H0YIN7 (Peptidase M24 domain-containing protein) in Homo sapiens

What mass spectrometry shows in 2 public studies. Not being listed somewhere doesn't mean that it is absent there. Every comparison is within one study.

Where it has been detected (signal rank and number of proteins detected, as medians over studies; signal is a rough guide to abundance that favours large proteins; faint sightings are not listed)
Caki-1 cells	rank 590 of 2200 (1 study)
786-O cells	rank 720 of 1600 (1 study)
ACH-3P cells	rank 1300 of 2600 (1 study)